Title: Homo sapiens FAM174C, Protein FAM174C

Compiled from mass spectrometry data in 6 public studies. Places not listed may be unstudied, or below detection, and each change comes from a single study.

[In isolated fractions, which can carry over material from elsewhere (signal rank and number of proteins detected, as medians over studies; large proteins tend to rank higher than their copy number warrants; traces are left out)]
  NGP cells, plasma membrane  no. 1400 of 5500 (1 study)

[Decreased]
  human PaTu-8902 pancreatic cancer cells; 500 nM brequinar (7 days) vs DMSO: 1.4x (n=3)

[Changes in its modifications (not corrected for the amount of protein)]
  S117 phosphorylation (Q9BVV8): washed blood platelets from healthy adult volunteers; CRP-XL (10 µg/ml, 5 min) vs resting: 1.3x lower (n=5)
  S117 phosphorylation (Q9BVV8): differentiated human SGBS adipocytes at day 12; 2 µM rosiglitazone vs solvent control: 2.7x higher (n=4)
  S117 phosphorylation (Q9BVV8): differentiated human SGBS adipocytes at day 12 vs human SGBS preadipocytes; differentiated adipocytes (solvent) vs preadipocytes: 2.5x higher (n=4)
  S120 phosphorylation (Q9BVV8): human OE19 oesophageal adenocarcinoma cells; lapatinib (24 h) vs DMSO: 2.4x higher (n=3)
  S120 phosphorylation (Q9BVV8): differentiated human SGBS adipocytes at day 12; 2 µM rosiglitazone vs solvent control: 3.2x higher (n=4)
  S120 phosphorylation (Q9BVV8): differentiated human SGBS adipocytes at day 12 vs human SGBS preadipocytes; differentiated adipocytes (solvent) vs preadipocytes: 2.6x higher (n=4)
  T113 phosphorylation (Q9BVV8): human MIA PaCa-2 pancreatic cancer cells; MRTX1257 (24 h) vs DMSO: 1.4x higher (n=4)
  T124 phosphorylation (Q9BVV8): differentiated human SGBS adipocytes at day 12; 2 µM rosiglitazone vs solvent control: 2.7x higher (n=4)
  T124 phosphorylation (Q9BVV8): differentiated human SGBS adipocytes at day 12 vs human SGBS preadipocytes; differentiated adipocytes (solvent) vs preadipocytes: 2.5x higher (n=4)